## nmt2, Glycylpeptide N-tetradecanoyltransferase 2 in Danio rerio

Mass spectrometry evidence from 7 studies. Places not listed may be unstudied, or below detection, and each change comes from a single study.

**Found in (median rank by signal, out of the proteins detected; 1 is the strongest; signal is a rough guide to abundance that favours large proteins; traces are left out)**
  retina: #340 of 1300 (1 study)
  brain: #350 of 800 (1 study)
  eye: #1300 of 2700 (1 study)
  embryo: #2700 of 7700 (1 study)
  PAC2 cells: #2600 of 6400 (1 study)
  larval trunk: #3100 of 6800 (1 study)
  larva: #2900 of 6000 (1 study)

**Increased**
  zebrafish PAC2 embryonic cell line cultured cells | day 18 (early stationary phase) vs day 7 (mid-exponential phase) | 1.5× (n=3)